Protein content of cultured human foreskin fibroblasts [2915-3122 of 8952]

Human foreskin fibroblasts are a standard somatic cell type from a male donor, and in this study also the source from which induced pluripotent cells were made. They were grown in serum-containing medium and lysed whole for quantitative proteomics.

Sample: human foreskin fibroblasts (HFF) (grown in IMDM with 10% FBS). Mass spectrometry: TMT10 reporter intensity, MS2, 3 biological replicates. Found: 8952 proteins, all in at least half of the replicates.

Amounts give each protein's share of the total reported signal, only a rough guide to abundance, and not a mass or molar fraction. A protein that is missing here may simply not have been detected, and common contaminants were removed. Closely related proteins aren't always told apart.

| gene | protein id | description | abundance (ppm) |
| --- | --- | --- | --- |
| C5orf22 | Q49AR2 | UPF0489 protein C5orf22 | 86 |
| NCAM1 | H7BYX6 | Neural cell adhesion molecule 1 | 86 |
| YY1 | P25490 | Transcriptional repressor protein YY1 | 86 |
| NUP37 | Q8NFH4 | Nucleoporin Nup37 | 86 |
| TMX1 | Q9H3N1 | Thioredoxin-related transmembrane protein 1 | 86 |
| TARS2 | Q9BW92 | Threonine--tRNA ligase, mitochondrial | 86 |
| VPS8 | Q8N3P4 | Vacuolar protein sorting-associated protein 8 homolog | 86 |
| TTK | P33981 | Dual specificity protein kinase TTK | 86 |
| NUP35 | Q8NFH5 | Nucleoporin NUP35 | 86 |
| NOC3L | Q8WTT2 | Nucleolar complex protein 3 homolog | 86 |
| ORC3 | Q9UBD5 | Origin recognition complex subunit 3 | 86 |
| RPP30 | P78346 | Ribonuclease P protein subunit p30 | 86 |
| TRNT1 | Q96Q11 | CCA tRNA nucleotidyltransferase 1, mitochondrial | 86 |
| HERC1 | Q15751 | Probable E3 ubiquitin-protein ligase HERC1 | 86 |
| PIGT | Q969N2 | GPI-anchor transamidase component PIGT | 86 |
| EPB41 | P11171 | Protein 4.1 | 86 |
| DHCR24 | Q15392 | Delta(24)-sterol reductase | 86 |
| NOSIP | A0A075B6F9 | Nitric oxide synthase-interacting protein | 86 |
| GULP1 | Q9UBP9 | PTB domain-containing engulfment adapter protein 1 | 86 |
| CEP192 | Q8TEP8 | Centrosomal protein of 192 kDa | 86 |
| MSTO1 | Q9BUK6 | Protein misato homolog 1 | 86 |
| SH3BGRL | O75368 | Adapter SH3BGRL | 85 |
| UBE2Z | Q9H832 | Ubiquitin-conjugating enzyme E2 Z | 85 |
| DAP3 | P51398 | Small ribosomal subunit protein mS29 | 85 |
| SMAD4 | Q13485 | Mothers against decapentaplegic homolog 4 | 85 |
| MSI1 | O43347 | RNA-binding protein Musashi homolog 1 | 85 |
| CDCA2 | Q69YH5 | Cell division cycle-associated protein 2 | 85 |
| MGME1 | Q9BQP7 | Mitochondrial genome maintenance exonuclease 1 | 85 |
| GPRIN1 | Q7Z2K8 | G protein-regulated inducer of neurite outgrowth 1 | 85 |
| GOSR2 | O14653 | Golgi SNAP receptor complex member 2 | 85 |
| PPM1A | P35813 | Protein phosphatase 1A | 85 |
| DLG5 | Q8TDM6 | Disks large homolog 5 | 85 |
| CLPP | Q16740 | ATP-dependent Clp protease proteolytic subunit, mitochondrial | 85 |
| BRCA2 | P51587 | Breast cancer type 2 susceptibility protein | 85 |
| LIMD1 | Q9UGP4 | LIM domain-containing protein 1 | 85 |
| CNOT4 | O95628 | CCR4-NOT transcription complex subunit 4 | 85 |
| AAMP | Q13685 | Angio-associated migratory cell protein | 85 |
| ERBB2 | P04626 | Receptor tyrosine-protein kinase erbB-2 | 85 |
| CHAF1A | Q13111 | Chromatin assembly factor 1 subunit A | 85 |
| SLC12A4 | Q9UP95 | Solute carrier family 12 member 4 | 85 |
| TSFM | P43897 | Elongation factor Ts, mitochondrial | 85 |
| CHTOP | Q9Y3Y2 | Chromatin target of PRMT1 protein | 85 |
| CHMP3 | Q9Y3E7 | Charged multivesicular body protein 3 | 85 |
| TOM1 | O60784 | Target of Myb1 membrane trafficking protein | 85 |
| THYN1 | Q9P016 | Thymocyte nuclear protein 1 | 85 |
| CCS | O14618 | Copper chaperone for superoxide dismutase | 85 |
| NUP62 | P37198 | Nuclear pore glycoprotein p62 | 85 |
| SRSF7 | Q16629 | Serine/arginine-rich splicing factor 7 | 85 |
| RBMS1 | P29558 | RNA-binding motif, single-stranded-interacting protein 1 | 84 |
| BAG5 | Q9UL15 | BAG family molecular chaperone regulator 5 | 84 |
| ABHD12 | Q8N2K0 | Lysophosphatidylserine lipase ABHD12 | 84 |
| GREB1L | Q9C091 | GREB1-like protein | 84 |
| ZBTB7A | O95365 | Zinc finger and BTB domain-containing protein 7A | 84 |
| KIFC1 | Q9BW19 | Kinesin-like protein KIFC1 | 84 |
| GGCX | P38435 | Vitamin K-dependent gamma-carboxylase | 84 |
| PRIM1 | P49642 | DNA primase small subunit | 84 |
| APTX | Q7Z2E3 | Aprataxin | 84 |
| SRP19 | P09132 | Signal recognition particle 19 kDa protein | 84 |
| MYG1 | Q9HB07 | MYG1 exonuclease | 84 |
| IKBKG | Q9Y6K9 | NF-kappa-B essential modulator | 84 |
| DYNLRB1 | Q9NP97 | Dynein light chain roadblock-type 1 | 84 |
| EIF2B2 | P49770 | Translation initiation factor eIF2B subunit beta | 84 |
| MID1 | O15344 | E3 ubiquitin-protein ligase Midline-1 | 84 |
| TRIM32 | Q13049 | E3 ubiquitin-protein ligase TRIM32 | 84 |
| SNX18 | Q96RF0 | Sorting nexin-18 | 84 |
| WWC2 | Q6AWC2 | Protein WWC2 | 84 |
| MTMR9 | Q96QG7 | Myotubularin-related protein 9 | 84 |
| USP4 | Q13107 | Ubiquitin carboxyl-terminal hydrolase 4 | 84 |
| ZNF330 | Q9Y3S2 | Zinc finger protein 330 | 84 |
| DNAAF10 | Q96MX6 | Dynein axonemal assembly factor 10 | 84 |
| SH3BP1 | Q9Y3L3 | SH3 domain-binding protein 1 | 84 |
| NRBP1 | Q9UHY1 | Nuclear receptor-binding protein | 84 |
| LIMCH1 | Q9UPQ0 | LIM and calponin homology domains-containing protein 1 | 84 |
| ETFDH | Q16134 | Electron transfer flavoprotein-ubiquinone oxidoreductase, mitochondrial | 83 |
| MAP4K3 | Q8IVH8 | Mitogen-activated protein kinase kinase kinase kinase 3 | 83 |
| HACL1 | Q9UJ83 | 2-hydroxyacyl-CoA lyase 1 | 83 |
| SHROOM2 | Q13796 | Protein Shroom2 | 83 |
| GLYR1 | Q49A26 | Cytokine-like nuclear factor N-PAC | 83 |
| LSG1 | Q9H089 | Large subunit GTPase 1 homolog | 83 |
| CELF2 | O95319 | CUGBP Elav-like family member 2 | 83 |
| CD320 | Q9NPF0 | CD320 antigen | 83 |
| NEPRO | Q6NW34 | Nucleolus and neural progenitor protein | 83 |
| KDM5C | P41229 | Lysine-specific demethylase 5C | 83 |
| ANAPC5 | Q9UJX4 | Anaphase-promoting complex subunit 5 | 83 |
| KHDRBS3 | O75525 | KH domain-containing, RNA-binding, signal transduction-associated protein 3 | 83 |
| NRP2 | O60462 | Neuropilin-2 | 83 |
| SNRPB2 | P08579 | U2 small nuclear ribonucleoprotein B'' | 83 |
| CTIF | O43310 | CBP80/20-dependent translation initiation factor | 83 |
| GPATCH8 | Q9UKJ3 | G patch domain-containing protein 8 | 82 |
| ANTXR1 | Q9H6X2 | Anthrax toxin receptor 1 | 82 |
| ELN | P15502 | Elastin | 82 |
| HIP1R | O75146 | Huntingtin-interacting protein 1-related protein | 82 |
| MRPS5 | P82675 | Small ribosomal subunit protein uS5m | 82 |
| PTPA | Q15257 | Serine/threonine-protein phosphatase 2A activator | 82 |
| CREBBP | Q92793 | CREB-binding protein | 82 |
| PAFAH1B3 | Q15102 | Platelet-activating factor acetylhydrolase IB subunit alpha1 | 82 |
| CZIB | Q9NWV4 | CXXC motif containing zinc binding protein | 82 |
| SAMHD1 | Q9Y3Z3 | Deoxynucleoside triphosphate triphosphohydrolase SAMHD1 | 82 |
| ARHGEF17 | Q96PE2 | Rho guanine nucleotide exchange factor 17 | 82 |
| FASTKD2 | Q9NYY8 | FAST kinase domain-containing protein 2, mitochondrial | 82 |
| GGCT | O75223 | Gamma-glutamylcyclotransferase | 82 |
| TRIM56 | Q9BRZ2 | E3 ubiquitin-protein ligase TRIM56 | 82 |
| LZTFL1 | Q9NQ48 | Leucine zipper transcription factor-like protein 1 | 82 |
| USP36 | Q9P275 | Ubiquitin carboxyl-terminal hydrolase 36 | 82 |
| WDR18 | Q9BV38 | WD repeat-containing protein 18 | 82 |
| SMPD4 | H7BXF4 |  | 82 |
| KAT7 | O95251 | Histone acetyltransferase KAT7 | 82 |
| ATP6AP1 | Q15904 | V-type proton ATPase subunit S1 | 82 |
| COPS6 | Q7L5N1 | COP9 signalosome complex subunit 6 | 82 |
| DNASE2 | O00115 | Deoxyribonuclease-2-alpha | 82 |
| TENM3 | Q9P273 | Teneurin-3 | 82 |
| PMVK | Q15126 | Phosphomevalonate kinase | 82 |
| UBXN6 | Q9BZV1 | UBX domain-containing protein 6 | 81 |
| RNGTT | O60942 | mRNA-capping enzyme | 81 |
| ITPA | Q9BY32 | Inosine triphosphate pyrophosphatase | 81 |
| SYNPO2 | Q9UMS6 | Synaptopodin-2 | 81 |
| SLC38A10 | Q9HBR0 | Solute carrier family 38 member 10 | 81 |
| MAP2K2 | P36507 | Dual specificity mitogen-activated protein kinase kinase 2 | 81 |
| ATG4B | Q9Y4P1 | Cysteine protease ATG4B | 81 |
| TM9SF2 | Q99805 | Transmembrane 9 superfamily member 2 | 81 |
| ZC3HC1 | Q86WB0 | Zinc finger C3HC-type protein 1 | 81 |
| NAP1L4 | Q99733 | Nucleosome assembly protein 1-like 4 | 81 |
| IST1 | P53990 | IST1 homolog | 81 |
| VKORC1 | Q9BQB6 | Vitamin K epoxide reductase complex subunit 1 | 81 |
| SMARCB1 | Q12824 | SWI/SNF-related matrix-associated actin-dependent regulator of chromatin subfamily B member 1 | 81 |
| KDM2B | Q8NHM5 | Lysine-specific demethylase 2B | 81 |
| KMT2D | O14686 | Histone-lysine N-methyltransferase 2D | 81 |
| SNRPD3 | P62318 | Small nuclear ribonucleoprotein Sm D3 | 81 |
| BRD8 | Q9H0E9 | Bromodomain-containing protein 8 | 81 |
| UBE2I | P63279 | SUMO-conjugating enzyme UBC9 | 81 |
| UPF3B | Q9BZI7 | Regulator of nonsense transcripts 3B | 81 |
| NTPCR | Q9BSD7 | Cancer-related nucleoside-triphosphatase | 81 |
| QRSL1 | Q9H0R6 | Glutamyl-tRNA(Gln) amidotransferase subunit A, mitochondrial | 81 |
| TEX10 | Q9NXF1 | Testis-expressed protein 10 | 81 |
| COL5A2 | P05997 | Collagen alpha-2(V) chain | 81 |
| RPS6KA3 | P51812 | Ribosomal protein S6 kinase alpha-3 | 81 |
| PPP6R1 | Q9UPN7 | Serine/threonine-protein phosphatase 6 regulatory subunit 1 | 81 |
| HDAC7 | Q8WUI4 | Histone deacetylase 7 | 80 |
| HEATR5A | Q86XA9 | HEAT repeat-containing protein 5A | 80 |
| EIF2D | P41214 | Eukaryotic translation initiation factor 2D | 80 |
| SNU13 | P55769 | NHP2-like protein 1 | 80 |
| NACA | Q13765 | Nascent polypeptide-associated complex subunit alpha | 80 |
| ANTXR2 | P58335 | Anthrax toxin receptor 2 | 80 |
| PHKB | Q93100 | Phosphorylase b kinase regulatory subunit beta | 80 |
| PABPN1 | Q86U42 | Polyadenylate-binding protein 2 | 80 |
| CCND1 | P24385 | G1/S-specific cyclin-D1 | 80 |
| LTBP2 | Q14767 | Latent-transforming growth factor beta-binding protein 2 | 80 |
| YBX3 | P16989 | Y-box-binding protein 3 | 80 |
| SARS2 | Q9NP81 | Serine--tRNA ligase, mitochondrial | 80 |
| PHF2 | O75151 | Lysine-specific demethylase PHF2 | 80 |
| PYCR2 | Q96C36 | Pyrroline-5-carboxylate reductase 2 | 80 |
| FMNL2 | Q96PY5 | Formin-like protein 2 | 80 |
| AIFM2 | Q9BRQ8 | Ferroptosis suppressor protein 1 | 80 |
| NCS1 | P62166 | Neuronal calcium sensor 1 | 80 |
| BABAM1 | Q9NWV8 | BRISC and BRCA1-A complex member 1 | 80 |
| UTP11 | Q9Y3A2 | Probable U3 small nucleolar RNA-associated protein 11 | 80 |
| DVL2 | O14641 | Segment polarity protein dishevelled homolog DVL-2 | 80 |
| ACSS2 | Q9NR19 | Acetyl-coenzyme A synthetase, cytoplasmic | 80 |
| SCCPDH | Q8NBX0 | Saccharopine dehydrogenase-like oxidoreductase | 80 |
| PCYT2 | Q99447 | Ethanolamine-phosphate cytidylyltransferase | 80 |
| BYSL | Q13895 | Bystin | 80 |
| TRMT1 | Q9NXH9 | tRNA (guanine(26)-N(2))-dimethyltransferase | 80 |
| PAK4 | O96013 | Serine/threonine-protein kinase PAK 4 | 80 |
| FADS1 | A0A0A0MR51 | Acyl-CoA (8-3)-desaturase | 80 |
| HACD3 | Q9P035 | Very-long-chain (3R)-3-hydroxyacyl-CoA dehydratase 3 | 80 |
| RABL6 | Q3YEC7 | Rab-like protein 6 | 80 |
| EIF4ENIF1 | Q9NRA8 | Eukaryotic translation initiation factor 4E transporter | 80 |
| PAK1 | Q13153 | Serine/threonine-protein kinase PAK 1 | 80 |
| CCNA2 | P20248 | Cyclin-A2 | 79 |
| SORBS3 | O60504 | Vinexin | 79 |
| TRAM1 | Q15629 | Translocating chain-associated membrane protein 1 | 79 |
| CAPN7 | Q9Y6W3 | Calpain-7 | 79 |
| CRKL | P46109 | Crk-like protein | 79 |
| NEDD4L | Q96PU5 | E3 ubiquitin-protein ligase NEDD4-like | 79 |
| UBE2M | P61081 | NEDD8-conjugating enzyme Ubc12 | 79 |
| TELO2 | Q9Y4R8 | Telomere length regulation protein TEL2 homolog | 79 |
| C1GALT1 | Q9NS00 | Glycoprotein-N-acetylgalactosamine 3-beta-galactosyltransferase 1 | 79 |
| UBE2Q1 | Q7Z7E8 | Ubiquitin-conjugating enzyme E2 Q1 | 79 |
| COL4A2 | P08572 | Collagen alpha-2(IV) chain | 79 |
| KRR1 | Q13601 | KRR1 small subunit processome component homolog | 79 |
| TK1 | P04183 | Thymidine kinase, cytosolic | 79 |
| LARP4B | Q92615 | La-related protein 4B | 79 |
| CTSV | O60911 | Cathepsin L2 | 79 |
| GMPPA | Q96IJ6 | Mannose-1-phosphate guanylyltransferase regulatory subunit alpha | 79 |
| ALG2 | Q9H553 | Alpha-1,3/1,6-mannosyltransferase ALG2 | 79 |
| NDUFS2 | O75306 | NADH dehydrogenase [ubiquinone] iron-sulfur protein 2, mitochondrial | 79 |
| EPS8 | Q12929 | Epidermal growth factor receptor kinase substrate 8 | 79 |
| RPS26/RPS26P11 | P62854 | Small ribosomal subunit protein eS26 | 79 |
| MAGOH | P61326 | Protein mago nashi homolog | 79 |
| HEATR6 | Q6AI08 | HEAT repeat-containing protein 6 | 79 |
| ACP1 | P24666 | Low molecular weight phosphotyrosine protein phosphatase | 79 |
| HNRNPH2 | P55795 | Heterogeneous nuclear ribonucleoprotein H2 | 79 |
| ARID3A | Q99856 | AT-rich interactive domain-containing protein 3A | 79 |
| ENSA | O43768 | Alpha-endosulfine | 79 |
| OXA1L | Q15070 | Mitochondrial inner membrane protein OXA1L | 79 |
| HSDL1 | Q3SXM5 | Inactive hydroxysteroid dehydrogenase-like protein 1 | 79 |
| MRPL24 | Q96A35 | Large ribosomal subunit protein uL24m | 79 |
| EWSR1 | Q01844 | RNA-binding protein EWS | 79 |
| SFXN3 | Q9BWM7 | Sideroflexin-3 | 79 |
| CD276 | Q5ZPR3 | CD276 antigen | 79 |
| ATP5PF | P18859 | ATP synthase peripheral stalk subunit F6, mitochondrial | 79 |
| RBM22 | Q9NW64 | Pre-mRNA-splicing factor RBM22 | 79 |
| WIPF2 | Q8TF74 | WAS/WASL-interacting protein family member 2 | 78 |
| P3H4 | Q92791 | Endoplasmic reticulum protein SC65 | 78 |
| SRSF2 | Q01130 | Serine/arginine-rich splicing factor 2 | 78 |
| USP3 | Q9Y6I4 | Ubiquitin carboxyl-terminal hydrolase 3 | 78 |
| RBM4 | Q9BWF3 | RNA-binding protein 4 | 78 |
| LBR | Q14739 | Delta(14)-sterol reductase LBR | 78 |